== Sus scrofa DDB1 and CUL4 associated factor 11 (DCAF11) [ENSSSCP00000002195] ==

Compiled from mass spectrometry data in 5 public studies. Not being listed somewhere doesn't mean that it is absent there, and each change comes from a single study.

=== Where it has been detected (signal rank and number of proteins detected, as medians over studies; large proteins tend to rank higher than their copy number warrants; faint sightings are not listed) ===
pituitary gland: no. 1900 of 6400 (1 study)
liver: no. 1800 of 5600 (1 study)
pancreas: no. 3100 of 6900 (1 study)
right ventricle: no. 2800 of 5000 (1 study)
left ventricle: no. 3000 of 5000 (1 study)
left atrium: no. 3200 of 5200 (1 study)
right atrium: no. 3300 of 5200 (1 study)
pancreatic ductal organoids: no. 5500 of 8300 (1 study)